Title: ATP13A4, Probable cation-transporting ATPase 13A4 in Homo sapiens [Q4VNC1]

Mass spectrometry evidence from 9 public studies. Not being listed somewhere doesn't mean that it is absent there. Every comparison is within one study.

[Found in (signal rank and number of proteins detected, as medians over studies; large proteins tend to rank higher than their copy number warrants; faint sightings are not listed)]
melanoma; #2300 of 7300 (1 study)
Panc 10.05 cells; #2000 of 5500 (1 study)
skin organoid epidermis; #3300 of 7100 (1 study)
sperm; #3000 of 5000 (1 study)
organotypic epidermis; #4100 of 6700 (1 study)
choroid plexus organoids; #4400 of 6300 (1 study)
AsPC-1 cells; #4600 of 6700 (1 study)

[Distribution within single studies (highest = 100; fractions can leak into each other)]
Panc 10.05 cells 100, AsPC-1 cells 18

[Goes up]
extracellular vesicles isolated from human amniotic fluid | term vs second trimester gestation | 4.2× (n=6)

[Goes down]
early-stage non-small cell lung cancer tumours | squamous cell carcinoma vs adenocarcinoma | 1.4× (n=32)
early-stage non-small cell lung cancer tumours | large cell carcinoma vs adenocarcinoma | 1.6× (n=22)
early-stage non-small cell lung cancer tumours | large cell neuroendocrine carcinoma vs adenocarcinoma | 1.7× (n=10)

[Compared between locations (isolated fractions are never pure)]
washed milk fat globules from human breast milk | milk fat globule membrane fraction vs intact milk fat globules | 2.6× higher (n=12)